Aedes aegypti 5567421 Uncharacterized protein

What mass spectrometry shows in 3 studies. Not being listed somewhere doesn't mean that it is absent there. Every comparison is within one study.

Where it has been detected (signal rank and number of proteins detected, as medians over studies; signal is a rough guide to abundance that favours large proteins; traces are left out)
- testis (Aedes aegypti with Wolbachia pipientis) — no. 520 of 2400 (1 study)
- midgut — no. 620 of 2900 (1 study)
- embryo (Aedes aegypti with Wolbachia pipientis) — no. 380 of 1000 (1 study)
- Aag-2 cells (Aedes aegypti with Chikungunya virus) — no. 450 of 1300 (1 study)
- Aag-2 cells — no. 540 of 1400 (1 study)